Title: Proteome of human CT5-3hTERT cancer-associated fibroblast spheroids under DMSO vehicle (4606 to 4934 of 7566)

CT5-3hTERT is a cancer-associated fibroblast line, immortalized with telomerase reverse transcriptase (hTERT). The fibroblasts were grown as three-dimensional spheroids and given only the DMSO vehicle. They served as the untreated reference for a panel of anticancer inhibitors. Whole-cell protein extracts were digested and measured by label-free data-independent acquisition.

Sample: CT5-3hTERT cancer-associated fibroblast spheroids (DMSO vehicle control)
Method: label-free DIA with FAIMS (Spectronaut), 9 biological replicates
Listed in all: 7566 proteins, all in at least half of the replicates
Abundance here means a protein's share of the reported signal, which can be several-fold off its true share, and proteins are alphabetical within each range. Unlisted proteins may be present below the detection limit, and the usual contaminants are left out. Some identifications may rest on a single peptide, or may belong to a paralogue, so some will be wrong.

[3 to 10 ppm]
AAMP (Angio-associated migratory cell protein) [Q13685]
AARSD1 (Alanyl-tRNA editing protein Aarsd1) [Q9BTE6]
ABCA1 (Phospholipid-transporting ATPase ABCA1) [O95477]
ACAD10 (Acyl-CoA dehydrogenase family member 10) [Q6JQN1]
ACBD5 (Acyl-CoA-binding domain-containing protein 5) [Q5T8D3]
ACP6 (Lysophosphatidic acid phosphatase type 6) [Q9NPH0]
ADAMTS1 (A disintegrin and metalloproteinase with thrombospondin motifs 1) [Q9UHI8]
ADCY9 (Adenylate cyclase type 9) [O60503]
AGPAT3 (1-acyl-sn-glycerol-3-phosphate acyltransferase gamma) [Q9NRZ7]
ALG6 (Dolichyl pyrophosphate Man9GlcNAc2 alpha-1,3-glucosyltransferase) [Q9Y672]
ANKRD10 (Ankyrin repeat domain-containing protein 10) [Q9NXR5]
ANKRD13A (Ankyrin repeat domain-containing protein 13A) [Q8IZ07]
ANO1 (Anoctamin-1) [Q5XXA6]
AP5Z1 (AP-5 complex subunit zeta-1) [O43299]
ARHGAP21 (Rho GTPase-activating protein 21) [Q5T5U3]
ARHGAP31/ARHGAP30 (Rho GTPase-activating protein 31) [Q2M1Z3]
ARL5B/ARL5A (ADP-ribosylation factor-like protein 5B) [Q96KC2]
ARMH3 (Armadillo-like helical domain-containing protein 3) [Q5T2E6]
ATG9A (Autophagy-related protein 9A) [Q7Z3C6]
BCL3 (B-cell lymphoma 3 protein) [P20749]
BECN1 (Beclin-1) [Q14457]
BICD2 (Protein bicaudal D homolog 2) [Q8TD16]
BRD1 (Bromodomain-containing protein 1) [O95696]
BRD3 (Bromodomain-containing protein 3) [Q15059]
C17orf75 (Protein Njmu-R1) [Q9HAS0]
C2orf76 (UPF0538 protein C2orf76) [Q3KRA6]
C5orf24 (UPF0461 protein C5orf24) [Q7Z6I8]
CACNB2 (Voltage-dependent L-type calcium channel subunit beta-2) [Q08289]
CALHM2 (Calcium homeostasis modulator protein 2) [Q9HA72]
CBLL1 (E3 ubiquitin-protein ligase Hakai) [Q75N03]
CBX6 (Chromobox protein homolog 6) [O95503]
CCDC25 (Coiled-coil domain-containing protein 25) [Q86WR0]
CCDC88A (Girdin) [Q3V6T2]
CCDC90B (Coiled-coil domain-containing protein 90B, mitochondrial) [Q9GZT6]
CCNT1 (Cyclin-T1) [O60563]
CCNY (Cyclin-Y) [Q8ND76]
CCNYL1 (Cyclin-Y-like protein 1) [Q8N7R7]
CDC27 (Cell division cycle protein 27 homolog) [P30260]
CEMIP2 (Cell surface hyaluronidase CEMIP2) [Q9UHN6]
CERCAM (Inactive glycosyltransferase 25 family member 3) [Q5T4B2]
CGAS (Cyclic GMP-AMP synthase) [Q8N884]
CLCN6 (H(+)/Cl(-) exchange transporter 6) [P51797]
CLCNKB (Chloride channel protein ClC-Kb) [P51801]
CLGN (Calmegin) [O14967]
CLP1 (Polyribonucleotide 5'-hydroxyl-kinase Clp1) [Q92989]
CLU (Clusterin) [P10909]
CNOT10 (CCR4-NOT transcription complex subunit 10) [Q9H9A5]
CNOT4 (CCR4-NOT transcription complex subunit 4) [O95628]
CNOT7 (CCR4-NOT transcription complex subunit 7) [Q9UIV1]
COA6 (Cytochrome c oxidase assembly factor 6 homolog) [Q5JTJ3]
COBLL1 (Cordon-bleu protein-like 1) [Q53SF7]
COMMD10 (COMM domain-containing protein 10) [Q9Y6G5]
COPS7B (COP9 signalosome complex subunit 7b) [Q9H9Q2]
COX5A (Cytochrome c oxidase subunit 5A, mitochondrial) [P20674]
CSNK1E (Casein kinase I isoform epsilon) [P49674]
CSNK1G1 (Casein kinase I isoform gamma-1) [Q9HCP0]
CTPS2 (CTP synthase 2) [Q9NRF8]
CTSO (Cathepsin O) [P43234]
CUX1 (Homeobox protein cut-like 1) [P39880]
CWC15 (Spliceosome-associated protein CWC15 homolog) [Q9P013]
CXorf38 (Uncharacterized protein CXorf38) [Q8TB03]
CXXC1 (CXXC-type zinc finger protein 1) [Q9P0U4]
CYBA (Cytochrome b-245 light chain) [P13498]
CYP20A1 (Cytochrome P450 20A1) [Q6UW02]
DCAF7 (DDB1- and CUL4-associated factor 7) [P61962]
DCBLD2 (Discoidin, CUB and LCCL domain-containing protein 2) [Q96PD2]
DCHS1 (Protocadherin-16) [Q96JQ0]
DCTN6 (Dynactin subunit 6) [O00399]
DCUN1D5 (DCN1-like protein 5) [Q9BTE7]
DDX28 (Probable ATP-dependent RNA helicase DDX28) [Q9NUL7]
DEFA1/DEFA3 (Neutrophil defensin 1) [P59665]
DGCR8 (Microprocessor complex subunit DGCR8) [Q8WYQ5]
DHRS9 (Dehydrogenase/reductase SDR family member 9) [Q9BPW9]
DMAP1 (DNA methyltransferase 1-associated protein 1) [Q9NPF5]
DNAJC5 (DnaJ homolog subfamily C member 5) [Q9H3Z4]
DNMBP (Dynamin-binding protein) [Q6XZF7]
DPF2 (Zinc finger protein ubi-d4) [Q92785]
DPY19L3 (Protein C-mannosyl-transferase DPY19L3) [Q6ZPD9]
DTX3L (E3 ubiquitin-protein ligase DTX3L) [Q8TDB6]
DUSP12 (Dual specificity protein phosphatase 12) [Q9UNI6]
EED (Polycomb protein EED) [O75530]
EEFSEC (Selenocysteine-specific elongation factor) [P57772]
EIPR1 (EARP and GARP complex-interacting protein 1) [Q53HC9]
ENOSF1 (Mitochondrial enolase superfamily member 1) [Q7L5Y1]
EP400 (E1A-binding protein p400) [Q96L91]
ERCC1 (DNA excision repair protein ERCC-1) [P07992]
ERI1 (3'-5' exoribonuclease 1) [Q8IV48]
EXOC3L4 (Exocyst complex component 3-like protein 4) [Q17RC7]
EXOC6 (Exocyst complex component 6) [Q8TAG9]
EXOSC1 (Exosome complex component CSL4) [Q9Y3B2]
EXOSC3 (Exosome complex component RRP40) [Q9NQT5]
EXT1 (Exostosin-1) [Q16394]
FADD (FAS-associated death domain protein) [Q13158]
FADS3 (Fatty acid desaturase 3) [Q9Y5Q0]
FAM168A (Protein FAM168A) [Q92567]
FAM171A1 (Protein FAM171A1) [Q5VUB5]
FAR1 (Fatty acyl-CoA reductase 1) [Q8WVX9]
FARS2 (Phenylalanine--tRNA ligase, mitochondrial) [O95363]
FBXL20 (F-box/LRR-repeat protein 20) [Q96IG2]
FBXO7 (F-box only protein 7) [Q9Y3I1]
FHIP1B (FHF complex subunit HOOK-interacting protein 1B) [Q8N612]
FLCN (Folliculin) [Q8NFG4]
FOXK2 (Forkhead box protein K2) [Q01167]
FPGS (Folylpolyglutamate synthase, mitochondrial) [Q05932]
GABARAP (Gamma-aminobutyric acid receptor-associated protein) [O95166]
GADD45GIP1 (Large ribosomal subunit protein mL64) [Q8TAE8]
GALNT1 (Polypeptide N-acetylgalactosaminyltransferase 1) [Q10472]
GATB (Glutamyl-tRNA(Gln) amidotransferase subunit B, mitochondrial) [O75879]
GCH1 (GTP cyclohydrolase 1) [P30793]
GDF15 (Growth/differentiation factor 15) [Q99988]
GGA2 (ADP-ribosylation factor-binding protein GGA2) [Q9UJY4]
GGT3P/GGT1/GGT2P (Putative glutathione hydrolase 3 proenzyme) [A6NGU5]
GIT1 (ARF GTPase-activating protein GIT1) [Q9Y2X7]
GLE1 (mRNA export factor GLE1) [Q53GS7]
GNL3L (Guanine nucleotide-binding protein-like 3-like protein) [Q9NVN8]
GOLGA5 (Golgin subfamily A member 5) [Q8TBA6]
GOSR2 (Golgi SNAP receptor complex member 2) [O14653]
GPAA1 (GPI-anchor transamidase component GPAA1) [O43292]
GPAT4 (Glycerol-3-phosphate acyltransferase 4) [Q86UL3]
GPATCH8 (G patch domain-containing protein 8) [Q9UKJ3]
GPR68 (G-protein coupled receptor 68) [Q15743]
GRAMD2B (GRAM domain-containing protein 2B) [Q96HH9]
GSTM4 (Glutathione S-transferase Mu 4) [Q03013]
GTF2H3 (General transcription factor IIH subunit 3) [Q13889]
HAT1 (Histone acetyltransferase type B catalytic subunit) [O14929]
HIP1R (Huntingtin-interacting protein 1-related protein) [O75146]
HMGCS1 (Hydroxymethylglutaryl-CoA synthase, cytoplasmic) [Q01581]
HSD17B8 ((3R)-3-hydroxyacyl-CoA dehydrogenase) [Q92506]
HSPB8 (Heat shock protein beta-8) [Q9UJY1]
HSPBAP1 (HSPB1-associated protein 1) [Q96EW2]
HTT (Huntingtin) [P42858]
IER3IP1 (Immediate early response 3-interacting protein 1) [Q9Y5U9]
IFIT2 (Interferon-induced protein with tetratricopeptide repeats 2) [P09913]
IFT56 (Intraflagellar transport protein 56) [A0AVF1]
IGF1R (Insulin-like growth factor 1 receptor) [P08069]
IGFBP4 (Insulin-like growth factor-binding protein 4) [P22692]
IL1RN (Interleukin-1 receptor antagonist protein) [P18510]
IL4R (Interleukin-4 receptor subunit alpha) [P24394]
INPP4A (Inositol polyphosphate-4-phosphatase type I A) [Q96PE3]
INTS12 (Integrator complex subunit 12) [Q96CB8]
INTS8 (Integrator complex subunit 8) [Q75QN2]
IPO13 (Importin-13) [O94829]
IQSEC1 (IQ motif and SEC7 domain-containing protein 1) [Q6DN90]
IRF2 (Interferon regulatory factor 2) [P14316]
ITGA4 (Integrin alpha-4) [P13612]
ITM2B (Integral membrane protein 2B) [Q9Y287]
ITPR2 (Inositol 1,4,5-trisphosphate-gated calcium channel ITPR2) [Q14571]
KANK1 (KN motif and ankyrin repeat domain-containing protein 1) [Q14678]
KATNA1 (Katanin p60 ATPase-containing subunit A1) [O75449]
KBTBD2 (Kelch repeat and BTB domain-containing protein 2) [Q8IY47]
KDELR2 (ER lumen protein-retaining receptor 2) [P33947]
KYAT1 (Kynurenine--oxoglutarate transaminase 1) [Q16773]
L2HGDH (L-2-hydroxyglutarate dehydrogenase, mitochondrial) [Q9H9P8]
LOXL2 (Lysyl oxidase homolog 2) [Q9Y4K0]
LSM3 (U6 snRNA-associated Sm-like protein LSm3) [P62310]
LZTR1 (Leucine-zipper-like transcriptional regulator 1) [Q8N653]
M6PR (Cation-dependent mannose-6-phosphate receptor) [P20645]
MAP2K7 (Dual specificity mitogen-activated protein kinase kinase 7) [O14733]
MAP3K7 (Mitogen-activated protein kinase kinase kinase 7) [O43318]
MAU2 (MAU2 chromatid cohesion factor homolog) [Q9Y6X3]
MED12 (Mediator of RNA polymerase II transcription subunit 12) [Q93074]
METTL16 (RNA N(6)-adenosine-methyltransferase METTL16) [Q86W50]
MICAL2 ([F-actin]-monooxygenase MICAL2) [O94851]
MON1B (Vacuolar fusion protein MON1 homolog B) [Q7L1V2]
MORC3 (MORC family CW-type zinc finger protein 3) [Q14149]
MRS2 (Magnesium transporter MRS2 homolog, mitochondrial) [Q9HD23]
MSANTD2 (Myb/SANT-like DNA-binding domain-containing protein 2) [Q6P1R3]
MTERF4 (Transcription termination factor 4, mitochondrial) [Q7Z6M4]
MTMR6 (Phosphatidylinositol-3,5-bisphosphate 3-phosphatase MTMR6) [Q9Y217]
MTRES1 (Mitochondrial transcription rescue factor 1) [Q9P0P8]
MYCBP2 (E3 ubiquitin-protein ligase MYCBP2) [O75592]
MYO10 (Unconventional myosin-X) [Q9HD67]
MZT2B/MZT2A (Mitotic-spindle organizing protein 2B) [Q6NZ67]
NDUFAF5 (Arginine-hydroxylase NDUFAF5, mitochondrial) [Q5TEU4]
NEGR1 (Neuronal growth regulator 1) [Q7Z3B1]
NELFCD (Negative elongation factor C/D) [Q8IXH7]
NFU1 (NFU1 iron-sulfur cluster scaffold homolog, mitochondrial) [Q9UMS0]
NKRF (NF-kappa-B-repressing factor) [O15226]
NOVA1 (RNA-binding protein Nova-1) [P51513]
NRF1 (Nuclear respiratory factor 1) [Q16656]
NSMAF (Protein FAN) [Q92636]
NSMCE2 (E3 SUMO-protein ligase NSE2) [Q96MF7]
NT5C3A (Cytosolic 5'-nucleotidase 3A) [Q9H0P0]
NTHL1 (Endonuclease III-like protein 1) [P78549]
NUDT11 (Diphosphoinositol polyphosphate phosphohydrolase 3-beta) [Q96G61]
OGFOD1 (Prolyl 3-hydroxylase OGFOD1) [Q8N543]
OGFOD3 (2-oxoglutarate and iron-dependent oxygenase domain-containing protein 3) [Q6PK18]
OTUD7B (OTU domain-containing protein 7B) [Q6GQQ9]
PACC1 (Proton-activated chloride channel) [Q9H813]
PAM (Peptidyl-glycine alpha-amidating monooxygenase) [P19021]
PANK1/PANK3 (Pantothenate kinase 1) [Q8TE04]
PANX1 (Pannexin-1) [Q96RD7]
PCDH7 (Protocadherin-7) [O60245]
PDCL (Phosducin-like protein) [Q13371]
PDZD8 (PDZ domain-containing protein 8) [Q8NEN9]
PEAK1 (Inactive tyrosine-protein kinase PEAK1) [Q9H792]
PERP (p53 apoptosis effector related to PMP-22) [Q96FX8]
PEX11B (Peroxisomal membrane protein 11B) [O96011]
PEX6 (Peroxisomal ATPase PEX6) [Q13608]
PHF2 (Lysine-specific demethylase PHF2) [O75151]
PHLDA1 (Pleckstrin homology-like domain family A member 1) [Q8WV24]
PIH1D1 (PIH1 domain-containing protein 1) [Q9NWS0]
PIK3C2A (Phosphatidylinositol 4-phosphate 3-kinase C2 domain-containing subunit alpha) [O00443]
PKD2 (Polycystin-2) [Q13563]
PLXNB1 (Plexin-B1) [O43157]
POLD3 (DNA polymerase delta subunit 3) [Q15054]
POLR3D (DNA-directed RNA polymerase III subunit RPC4) [P05423]
PPP4R2 (Serine/threonine-protein phosphatase 4 regulatory subunit 2) [Q9NY27]
PREPL (Prolyl endopeptidase-like) [Q4J6C6]
PSEN1 (Presenilin-1) [P49768]
PSMD10 (26S proteasome non-ATPase regulatory subunit 10) [O75832]
PTCD2 (Pentatricopeptide repeat-containing protein 2, mitochondrial) [Q8WV60]
PTDSS1 (Phosphatidylserine synthase 1) [P48651]
PTPN13 (Tyrosine-protein phosphatase non-receptor type 13) [Q12923]
RAB33B (Ras-related protein Rab-33B) [Q9H082]
RABEPK (Rab9 effector protein with kelch motifs) [Q7Z6M1]
RAD9A (Cell cycle checkpoint control protein RAD9A) [Q99638]
RALBP1 (RalA-binding protein 1) [Q15311]
RANBP6 (Ran-binding protein 6) [O60518]
RAPGEF2 (Rap guanine nucleotide exchange factor 2) [Q9Y4G8]
RB1 (Retinoblastoma-associated protein) [P06400]
RBIS (Ribosomal biogenesis factor) [Q8N0T1]
RBM42 (RNA-binding protein 42) [Q9BTD8]
RBPJ (Recombining binding protein suppressor of hairless) [Q06330]
RELL1 (RELT-like protein 1) [Q8IUW5]
RILPL1 (RILP-like protein 1) [Q5EBL4]
RINT1 (RAD50-interacting protein 1) [Q6NUQ1]
RMDN2 (Regulator of microtubule dynamics protein 2) [Q96LZ7]
ROBO1 (Roundabout homolog 1) [Q9Y6N7]
RPL26L1 (Ribosomal protein uL24-like) [Q9UNX3]
RPL39/RPL39P5 (Large ribosomal subunit protein eL39) [P62891]
RPS27A (Ubiquitin-ribosomal protein eS31 fusion protein) [P62979]
RPS6KB1 (Ribosomal protein S6 kinase beta-1) [P23443]
RPUSD3 (Mitochondrial mRNA pseudouridine synthase RPUSD3) [Q6P087]
RRP36 (Ribosomal RNA processing protein 36 homolog) [Q96EU6]
RRP7A (Ribosomal RNA-processing protein 7 homolog A) [Q9Y3A4]
RTF2 (Replication termination factor 2) [Q9BY42]
RUNX1 (Runt-related transcription factor 1) [Q01196]
SAMD4A (Protein Smaug homolog 1) [Q9UPU9]
SAMD9L (Sterile alpha motif domain-containing protein 9-like) [Q8IVG5]
SAP30L (Histone deacetylase complex subunit SAP30L) [Q9HAJ7]
SAT2 (Thialysine N-epsilon-acetyltransferase) [Q96F10]
SCAF4 (SR-related and CTD-associated factor 4) [O95104]
SELENOK (Selenoprotein K) [Q9Y6D0]
SELENOM (Selenoprotein M) [Q8WWX9]
SELENOT (Thioredoxin reductase-like selenoprotein T) [P62341]
SEMG2 (Semenogelin-2) [Q02383]
SEPTIN5 (Septin-5) [Q99719]
SETD1A (Histone-lysine N-methyltransferase SETD1A) [O15047]
SFT2D3 (Vesicle transport protein SFT2C) [Q587I9]
SFXN5 (Sideroflexin-5) [Q8TD22]
SH2B1 (SH2B adapter protein 1) [Q9NRF2]
SH2D4A (SH2 domain-containing protein 4A) [Q9H788]
SHMT1 (Serine hydroxymethyltransferase, cytosolic) [P34896]
SIRT3 (NAD-dependent protein deacetylase sirtuin-3, mitochondrial) [Q9NTG7]
SLC1A4 (Neutral amino acid transporter A) [P43007]
SLC25A21 (Mitochondrial 2-oxodicarboxylate carrier) [Q9BQT8]
SLC2A6 (Solute carrier family 2, facilitated glucose transporter member 6) [Q9UGQ3]
SLC30A5 (Proton-coupled zinc antiporter SLC30A5) [Q8TAD4]
SLC33A1 (Acetyl-coenzyme A transporter 1) [O00400]
SLC35D1 (Nucleotide sugar transporter SLC35D1) [Q9NTN3]
SLC52A2 (Solute carrier family 52, riboflavin transporter, member 2) [Q9HAB3]
SLC7A1 (High affinity cationic amino acid transporter 1) [P30825]
SLC9A8 (Sodium/hydrogen exchanger 8) [Q9Y2E8]
SLMAP (Sarcolemmal membrane-associated protein) [Q14BN4]
SNUPN (Snurportin-1) [O95149]
SNX14 (Sorting nexin-14) [Q9Y5W7]
SNX7 (Sorting nexin-7) [Q9UNH6]
SNX8 (Sorting nexin-8) [Q9Y5X2]
SOS1 (Son of sevenless homolog 1) [Q07889]
SPHK1 (Sphingosine kinase 1) [Q9NYA1]
SPRYD3 (SPRY domain-containing protein 3) [Q8NCJ5]
SPTLC2 (Serine palmitoyltransferase 2) [O15270]
SRA1 (Steroid receptor RNA activator 1) [Q9HD15]
SRFBP1 (Serum response factor-binding protein 1) [Q8NEF9]
STEAP2 (Metalloreductase STEAP2) [Q8NFT2]
STS (Steryl-sulfatase) [P08842]
STX17 (Syntaxin-17) [P56962]
SUGCT (Succinyl-CoA:glutarate CoA-transferase) [Q9HAC7]
SUGP1 (SURP and G-patch domain-containing protein 1) [Q8IWZ8]
SYNE3 (Nesprin-3) [Q6ZMZ3]
TAX1BP3 (Tax1-binding protein 3) [O14907]
TBC1D10B (TBC1 domain family member 10B) [Q4KMP7]
TBC1D13 (TBC1 domain family member 13) [Q9NVG8]
TBC1D2B (TBC1 domain family member 2B) [Q9UPU7]
TBC1D5 (TBC1 domain family member 5) [Q92609]
TECPR2 (Tectonin beta-propeller repeat-containing protein 2) [O15040]
TERF2 (Telomeric repeat-binding factor 2) [Q15554]
TMEM126B (Complex I assembly factor TMEM126B, mitochondrial) [Q8IUX1]
TMEM168 (Transmembrane protein 168) [Q9H0V1]
TMEM243 (Transmembrane protein 243) [Q9BU79]
TMEM41A (Transmembrane protein 41A) [Q96HV5]
TMEM68 (DGAT1/2-independent enzyme synthesizing storage lipids) [Q96MH6]
TMF1 (TATA element modulatory factor) [P82094]
TNRC6A (Trinucleotide repeat-containing gene 6A protein) [Q8NDV7]
TRABD (TraB domain-containing protein) [Q9H4I3]
TRAF2 (TNF receptor-associated factor 2) [Q12933]
TRAPPC10 (Trafficking protein particle complex subunit 10) [P48553]
TRAPPC11 (Trafficking protein particle complex subunit 11) [Q7Z392]
TRIM16 (Tripartite motif-containing protein 16) [O95361]
TRMT11 (tRNA (guanine(10)-N(2))-methyltransferase TRMT11) [Q7Z4G4]
TRMT61A (tRNA (adenine(58)-N(1))-methyltransferase catalytic subunit TRMT61A) [Q96FX7]
TRO (Trophinin) [Q12816]
TSPAN2 (Tetraspanin-2) [O60636]
TTC27 (Tetratricopeptide repeat protein 27) [Q6P3X3]
TTC38 (Tetratricopeptide repeat protein 38) [Q5R3I4]
TULP3 (Tubby-related protein 3) [O75386]
UBE2J1 (Ubiquitin-conjugating enzyme E2 J1) [Q9Y385]
UNG (Uracil-DNA glycosylase) [P13051]
URB1 (Nucleolar pre-ribosomal-associated protein 1) [O60287]
URGCP (Up-regulator of cell proliferation) [Q8TCY9]
USP34 (Ubiquitin carboxyl-terminal hydrolase 34) [Q70CQ2]
USP4 (Ubiquitin carboxyl-terminal hydrolase 4) [Q13107]
UVRAG (UV radiation resistance-associated gene protein) [Q9P2Y5]
VANGL1 (Vang-like protein 1) [Q8TAA9]
VEZF1 (Vascular endothelial zinc finger 1) [Q14119]
VPS37A (Vacuolar protein sorting-associated protein 37A) [Q8NEZ2]
WDR7 (WD repeat-containing protein 7) [Q9Y4E6]
WIPF2 (WAS/WASL-interacting protein family member 2) [Q8TF74]
WIZ (Protein Wiz) [O95785]
YTHDC2 (3'-5' RNA helicase YTHDC2) [Q9H6S0]
ZC3H12C (Probable ribonuclease ZC3H12C) [Q9C0D7]
ZC3H4 (Zinc finger CCCH domain-containing protein 4) [Q9UPT8]
ZC3H7A (Zinc finger CCCH domain-containing protein 7A) [Q8IWR0]
ZFAND1 (AN1-type zinc finger protein 1) [Q8TCF1]
ZFP91 (E3 ubiquitin-protein ligase ZFP91) [Q96JP5]
ZMYM2 (Zinc finger MYM-type protein 2) [Q9UBW7]
ZNF37A (Zinc finger protein 37A) [P17032]
ZZEF1 (Zinc finger ZZ-type and EF-hand domain-containing protein 1) [O43149]